**Mus musculus Ubiquitin carboxyl-terminal hydrolase 5 (Usp5) (entries 1 to 255 of 510)**

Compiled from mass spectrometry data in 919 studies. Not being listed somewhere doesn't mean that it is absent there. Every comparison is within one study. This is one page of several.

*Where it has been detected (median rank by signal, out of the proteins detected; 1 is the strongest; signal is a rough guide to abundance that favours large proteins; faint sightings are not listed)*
  cortical neurons (Mus musculus with West Nile virus) | no. 120 of 4800 (1 study)
  bone marrow inflammatory monocytes | no. 160 of 6700 (1 study)
  peritoneal mast cells | no. 140 of 4700 (1 study)
  C2C12 cells | no. 190 of 7200 (1 study)
  midbrain | no. 180 of 5100 (1 study)
  cortical cultures (Mus musculus with Human alphaherpesvirus 1) | no. 160 of 4100 (1 study)
  peripheral nerve | no. 150 of 2900 (1 study)
  neocortex | no. 200 of 5100 (1 study)
  mini-oocytes | no. 220 of 6000 (1 study)
  embryo head | no. 260 of 7400 (1 study)
  spermatocytes | no. 250 of 7000 (1 study)
  olfactory bulb | no. 180 of 3600 (3 studies, 160 to 820)
  plantaris muscle | no. 54 of 300 (1 study)
  prefrontal cortex | no. 240 of 5600 (4 studies, 190 to 350)
  round spermatids | no. 250 of 6100 (2 studies, 150 to 350)
  lens fiber cells | no. 160 of 2300 (1 study)
  B16 cells | no. 250 of 5600 (1 study)
  thalamus | no. 240 of 5200 (2 studies, 210 to 280)
  glomeruli | no. 340 of 9700 (1 study)
  NCU10K cells | no. 210 of 3600 (1 study)
  embryonic cerebral cortex | no. 280 of 6200 (2 studies, 270 to 290)
  forebrain | no. 250 of 4700 (2 studies, 210 to 280)
  spermatogonia | no. 280 of 5900 (2 studies, 200 to 350)
  lung fibroblasts | no. 310 of 7100 (1 study)
  forebrain excitatory neurons | no. 260 of 4700 (1 study)
  corpus callosum | no. 280 of 5100 (2 studies, 260 to 300)
  brain | no. 260 of 4300 (47 studies, middle half 220 to 350)
  tenocytes | no. 320 of 6200 (1 study)
  diaphragm | no. 320 of 6100 (1 study)
  gonadal adipose tissue | no. 320 of 6400 (1 study)
  striatum | no. 290 of 4700 (11 studies, middle half 230 to 450)
  cortical neurons | no. 290 of 4900 (9 studies, middle half 230 to 400)
  preosteoclasts | no. 320 of 5600 (1 study)
  nucleus pulposus | no. 280 of 4300 (1 study)
  neuroblastoma tumor | no. 400 of 8200 (2 studies, 370 to 420)
  cardiac endothelial cells | no. 200 of 2100 (1 study)
  pancreatic epithelial cells | no. 320 of 5400 (1 study)
  bEnd.3 cells | no. 320 of 5300 (2 studies, 260 to 390)
  B16-F10 cells | no. 380 of 7400 (1 study)
  hypothalamus | no. 290 of 3900 (9 studies, middle half 200 to 360)
  LLC cells | no. 340 of 5500 (1 study)
  medial prefrontal cortex | no. 230 of 2400 (1 study)
  testis | no. 320 of 4800 (10 studies, middle half 260 to 440)
  astrocytes | no. 390 of 6800 (2 studies, 340 to 440)
  hippocampal slice culture | no. 200 of 1800 (1 study)
  cortico-hippocampal neurons | no. 300 of 3800 (1 study)
  iKras PDAC cells | no. 350 of 5100 (1 study)
  activated B cells | no. 430 of 7800 (2 studies, 380 to 480)
  sciatic nerve | no. 360 of 5500 (6 studies, 130 to 520)
  cerebral cortex | no. 340 of 4400 (16 studies, middle half 250 to 380)
  hippocampus | no. 320 of 4100 (48 studies, middle half 260 to 420)
  thymus | no. 450 of 7800 (3 studies, 420 to 700)
  AML cells | no. 380 of 5600 (1 study)
  reticulocytes | no. 230 of 2000 (1 study)
  LM3 cells | no. 390 of 5800 (1 study)
  forepaw | no. 300 of 3500 (1 study)
  full-grown oocytes | no. 290 of 3200 (2 studies, 260 to 330)
  nucleus accumbens | no. 220 of 1700 (4 studies, 120 to 360)
  spleen B cells | no. 410 of 5900 (2 studies, 390 to 430)
  cultured hippocampal neurons | no. 350 of 4400 (1 study)
  lung adenocarcinoma cells | no. 400 of 5500 (1 study)
  cardiac outflow tract | no. 420 of 6200 (1 study)
  preMegE bone marrow progenitors | no. 350 of 4200 (1 study)
  E0771 cells | no. 420 of 6000 (1 study)
  muscle stem cells | no. 420 of 5900 (2 studies, 210 to 620)
  late 2-cell embryo | no. 390 of 5200 (2 studies, 390 to 400)
  mast cells | no. 440 of 6600 (1 study)
  back skin | no. 330 of 3600 (1 study)
  cancer-associated fibroblasts | no. 410 of 5500 (1 study)
  blood progenitor cells | no. 500 of 8300 (1 study)
  liver endothelial cells | no. 360 of 4100 (1 study)
  pancreatic islets | no. 430 of 5700 (6 studies, 260 to 880)
  visceral adipose tissue | no. 450 of 6300 (2 studies, 310 to 590)
  late 1-cell embryo | no. 410 of 5200 (2 studies, 390 to 430)
  cortical astrocytes | no. 350 of 3900 (2 studies, 290 to 420)
  brain interstitial fluid | no. 130 of 510 (1 study)
  spleen | no. 460 of 6300 (12 studies, middle half 360 to 600)
  cortex | no. 340 of 3400 (4 studies, 220 to 440)
  pluripotent stem cells | no. 490 of 7000 (1 study)
  anterior presomitic mesoderm | no. 510 of 7500 (1 study)
  MutuDC cells | no. 480 of 6400 (1 study)
  muscle | no. 350 of 3500 (3 studies, 270 to 480)
  preCFU-E bone marrow progenitors | no. 400 of 4400 (1 study)
  bone marrow neutrophils | no. 360 of 3700 (4 studies, 190 to 530)
  spleen T cells | no. 350 of 3300 (1 study)
  T cells | no. 430 of 5100 (4 studies, 360 to 700)
  fibroblasts | no. 480 of 6400 (2 studies, 410 to 550)
  N9 microglia | no. 480 of 6300 (1 study)
  retinal progenitor cells | no. 420 of 4700 (1 study)
  skin fibroblasts | no. 440 of 5400 (1 study)
  neural retina | no. 480 of 6200 (2 studies, 400 to 560)
  dorsal root ganglion macrophages | no. 260 of 1900 (1 study)
  hippocampal CA pyramidal cell layer | no. 380 of 3800 (1 study)
  subcutaneous adipose tissue | no. 480 of 6200 (2 studies, 390 to 580)
  dentate gyrus granule cell layer | no. 380 of 3700 (1 study)
  large intestine | no. 530 of 7300 (1 study)
  primary neurons | no. 440 of 5000 (2 studies, 260 to 620)
  muscle satellite cells | no. 320 of 2700 (1 study)
  rectus femoris muscle | no. 320 of 2700 (1 study)
  activated splenocytes | no. 440 of 5000 (1 study)
  KPK cells | no. 380 of 3700 (1 study)
  lung tumor | no. 440 of 5000 (2 studies, 360 to 530)
  spinal cord neural stem cells | no. 470 of 5400 (1 study)
  liver sinusoidal endothelial cells | no. 520 of 6500 (1 study)
  neural stem cells | no. 380 of 3600 (4 studies, 100 to 670)
  subcutaneous white adipose tissue | no. 500 of 6100 (3 studies, 360 to 860)
  lens | no. 360 of 3100 (2 studies, 340 to 370)
  B cells | no. 500 of 6000 (3 studies, 370 to 540)
  dentate gyrus | no. 400 of 3800 (2 studies, 210 to 590)
  cytotoxic T cells | no. 530 of 6600 (5 studies, 480 to 670)
  posterior presomitic mesoderm | no. 560 of 7400 (1 study)
  somites | no. 560 of 7500 (1 study)
  hippocampal neurons | no. 560 of 7300 (2 studies, 250 to 870)
  dorsal root ganglion | no. 580 of 7900 (3 studies, 450 to 610)
  NIH-3T3 cells | no. 430 of 4300 (9 studies, middle half 350 to 480)
  gonadal white adipocytes | no. 580 of 7600 (1 study)
  cortical thymic epithelial cells | no. 360 of 2900 (1 study)
  neural progenitor cells | no. 320 of 2400 (3 studies, 250 to 680)
  frontal cortex | no. 440 of 4200 (3 studies, 280 to 730)
  ventral tegmental area | no. 380 of 3200 (1 study)
  BMA3.1A7 cells | no. 510 of 5500 (1 study)
  cortical cultures | no. 350 of 2700 (2 studies, 240 to 460)
  Hoxb8-FL cells | no. 350 of 2600 (1 study)
  gastruloids | no. 490 of 5000 (1 study)
  podocytes | no. 510 of 5500 (2 studies, 330 to 680)
  MH22a cells | no. 550 of 6300 (1 study)
  lymph node T cells | no. 580 of 7000 (1 study)
  medial forebrain bundle | no. 270 of 1500 (1 study)
  activated CD4+ T cells | no. 470 of 4600 (2 studies, 450 to 490)
  microglia | no. 520 of 5600 (10 studies, middle half 420 to 990)
  CLU177 cells | no. 450 of 4100 (1 study)
  ML-1 cells | no. 580 of 7000 (1 study)
  small intestine | no. 510 of 5200 (3 studies, 480 to 1000)
  femur | no. 560 of 6200 (1 study)
  mixed forebrain culture | no. 410 of 3300 (1 study)
  caudate putamen | no. 270 of 1500 (1 study)
  heart infarct border zone | no. 390 of 2900 (1 study)
  MII oocytes | no. 440 of 3800 (4 studies, 300 to 490)
  inhibitory forebrain neurons | no. 440 of 3800 (1 study)
  CD4+ T cells | no. 570 of 6100 (9 studies, middle half 470 to 810)
  ventral mesencephalon | no. 280 of 1500 (1 study)
  naive CD4+ T cells | no. 430 of 3500 (4 studies, 200 to 540)
  lineage-negative bone marrow cells | no. 460 of 4000 (1 study)
  forearm bone | no. 590 of 6400 (1 study)
  ovary | no. 610 of 6900 (2 studies, 610 to 620)
  spinal cord | no. 420 of 3300 (6 studies, 240 to 610)
  Hoxb8 progenitor cells | no. 510 of 4800 (1 study)
  pre-B cells | no. 410 of 3000 (2 studies, 360 to 460)
  left atrium | no. 540 of 5300 (2 studies, 500 to 590)
  1-cell embryo | no. 340 of 2000 (2 studies, 280 to 400)
  right atrium | no. 560 of 5500 (2 studies, 500 to 620)
  brainstem | no. 530 of 5000 (2 studies, 470 to 600)
  induced regulatory T cells | no. 470 of 3800 (1 study)
  Th2 cells | no. 640 of 7200 (2 studies, 490 to 800)
  8-cell embryo | no. 330 of 1900 (4 studies, 260 to 460)
  IMG microglial cells | no. 670 of 7700 (2 studies, 640 to 700)
  dendritic cells | no. 180 of 560 (1 study)
  bone marrow pro/pre-B cells | no. 500 of 4200 (1 study)
  AML12 cells | no. 500 of 4100 (3 studies, 330 to 1000)
  soleus muscle | no. 460 of 3500 (8 studies, middle half 350 to 550)
  motor cortex | no. 350 of 2100 (1 study)
  pelvis | no. 610 of 6100 (1 study)
  2-cell embryo | no. 340 of 1800 (2 studies, 300 to 380)
  naive CD8+ T cells | no. 540 of 4700 (2 studies, 460 to 620)
  Ba/F3 cells | no. 550 of 4900 (3 studies, 540 to 740)
  blood basophils | no. 480 of 3700 (1 study)
  CD8+ T cells | no. 640 of 6500 (15 studies, middle half 540 to 810)
  paw skin | no. 660 of 6900 (2 studies, 590 to 730)
  C2C12 myoblasts | no. 330 of 1700 (1 study)
  pericytes | no. 570 of 5000 (1 study)
  cornea | no. 270 of 1100 (1 study)
  quadriceps muscle | no. 450 of 3100 (3 studies, 370 to 810)
  CGR8 cells | no. 630 of 6000 (1 study)
  EpH4 cells | no. 340 of 1800 (1 study)
  gastric epithelial cells | no. 540 of 4400 (1 study)
  4-cell embryo | no. 340 of 1700 (4 studies, 270 to 400)
  bone marrow monocytes | no. 520 of 4100 (1 study)
  lymph node fibroblastic reticular cells | no. 430 of 2800 (1 study)
  Hoxb8-derived neutrophils | no. 520 of 3900 (1 study)
  germinal vesicle oocytes | no. 510 of 3800 (2 studies, 490 to 530)
  oocytes | no. 370 of 2000 (8 studies, middle half 260 to 460)
  embryo | no. 610 of 5400 (2 studies, 420 to 800)
  head | no. 640 of 5800 (1 study)
  embryonic stem cells | no. 590 of 4900 (26 studies, middle half 430 to 720)
  blastocyst | no. 540 of 4200 (5 studies, 370 to 760)
  embryonic fibroblasts | no. 590 of 4800 (26 studies, middle half 430 to 850)
  epididymal white adipose tissue | no. 590 of 4800 (5 studies, 300 to 710)
  calvarial osteoblasts | no. 600 of 4800 (1 study)
  muscle-tendon junction | no. 500 of 3400 (1 study)
  sublingual gland | no. 540 of 3900 (1 study)
  alveolar macrophages | no. 550 of 4000 (1 study)
  bone marrow-derived macrophages | no. 530 of 3600 (13 studies, middle half 360 to 610)
  Purkinje cells | no. 450 of 2600 (1 study)
  cochlea | no. 320 of 1300 (1 study)
  leukemia stem cells | no. 700 of 6100 (2 studies, 590 to 810)
  granulosa cells | no. 510 of 3200 (1 study)
  stomach | no. 790 of 7700 (3 studies, 560 to 1100)
  RAW264.7 cells | no. 560 of 3800 (6 studies, 200 to 1300)
  distal colon | no. 710 of 6000 (1 study)
  MPC3 cells | no. 460 of 2500 (1 study)
  kidney | no. 660 of 5100 (27 studies, middle half 530 to 820)
  retina | no. 510 of 3000 (16 studies, middle half 350 to 710)
  osteoclasts | no. 550 of 3400 (1 study)
  right ventricle | no. 640 of 4800 (4 studies, 560 to 1700)
  spinal cord macrophages | no. 860 of 8400 (1 study)
  morula | no. 460 of 2400 (4 studies, 310 to 560)
  sperm | no. 610 of 4200 (3 studies, 570 to 1300)
  skeletal muscle | no. 540 of 3200 (16 studies, middle half 440 to 710)
  cerebellum | no. 560 of 3500 (12 studies, middle half 450 to 640)
  LSK hematopoietic stem and progenitor cells | no. 370 of 1500 (1 study)
  submandibular gland | no. 590 of 3900 (1 study)
  left ventricle | no. 660 of 4700 (6 studies, 530 to 1600)
  lung | no. 690 of 5000 (21 studies, middle half 400 to 930)
  bone marrow | no. 510 of 2600 (5 studies, 380 to 910)
  calvaria | no. 670 of 4600 (1 study)
  fetal liver HSPCs | no. 610 of 3800 (1 study)
  oocytes and preimplantation embryos | no. 510 of 2600 (1 study)
  hematopoietic stem cells | no. 390 of 1500 (3 studies, 180 to 630)
  intestinal organoids | no. 680 of 4600 (3 studies, 370 to 760)
  metaphase II oocytes | no. 410 of 1600 (1 study)
  heart left ventricle | no. 540 of 2900 (7 studies, 380 to 740)
  aortic root | no. 500 of 2400 (1 study)
  immortalized bone marrow-derived macrophages | no. 680 of 4400 (5 studies, 330 to 1100)
  reprogrammed hepatocytes | no. 630 of 3800 (1 study)
  hematopoietic progenitor cells | no. 840 of 6600 (1 study)
  pancreatic cancer cells | no. 870 of 7100 (1 study)
  lung neutrophils | no. 650 of 4000 (2 studies, 460 to 850)
  proximal colon | no. 800 of 5900 (1 study)
  heart | no. 610 of 3400 (36 studies, middle half 510 to 860)
  NSC-34 cells | no. 830 of 6300 (1 study)
  triceps brachii muscle | no. 470 of 2000 (1 study)
  pancreas | no. 730 of 4800 (4 studies, 360 to 960)
  BV-2 cells | no. 810 of 6000 (5 studies, 59 to 960)
  macrophages | no. 780 of 5500 (2 studies, 480 to 1100)
  middle cerebral artery | no. 340 of 1100 (1 study)
  aortic arch | no. 470 of 1900 (2 studies, 210 to 730)
  J774A.1 cells | no. 820 of 5900 (1 study)
  kidney glomerulus | no. 1000 of 8800 (1 study)
  bronchoalveolar lavage fluid | no. 460 of 1900 (2 studies, 310 to 620)
  brown adipose tissue | no. 660 of 3800 (12 studies, middle half 510 to 880)
  kidney abscess (Mus musculus with Staphylococcus aureus) | no. 490 of 2100 (1 study)
  synovial fluid | no. 480 of 2000 (1 study)
  γδT17 cells | no. 850 of 6100 (1 study)
  Neuro-2a cells | no. 790 of 5200 (4 studies, 320 to 1000)
  circle of Willis | no. 690 of 4000 (1 study)
  aorta | no. 580 of 2800 (6 studies, 410 to 790)
  CT26 cells | no. 510 of 2100 (1 study)
  flexor digitorum brevis muscle | no. 450 of 1700 (1 study)
  MC3T3 cells | no. 240 of 480 (1 study)
  T-cell blasts | no. 710 of 4100 (1 study)
  cultured microglia | no. 930 of 7000 (1 study)
  cecum | no. 720 of 4200 (1 study)
  natural killer cells | no. 760 of 4600 (1 study)
  blood plasma | no. 460 of 1700 (2 studies, 320 to 600)
  pulmonary artery smooth muscle cells | no. 530 of 2200 (1 study)